Title: LOC772271 (Aldo_ket_red domain-containing protein) in Gallus gallus

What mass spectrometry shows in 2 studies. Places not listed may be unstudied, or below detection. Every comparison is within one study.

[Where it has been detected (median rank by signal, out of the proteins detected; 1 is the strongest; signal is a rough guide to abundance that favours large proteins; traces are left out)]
- chondrogenic micromass culture [rank 2600 of 5900 (1 study)]

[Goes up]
- day 6 vs day 1 of chondrogenic culture [chondrogenic micromass cultures from chicken embryonic limb bud chondroprogenitor cells]: 1.9-fold (n=3)

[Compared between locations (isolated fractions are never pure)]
- migrasomes (trypsin) vs cell body [Gallus gallus embryo cells]: 1.8-fold lower (n=2)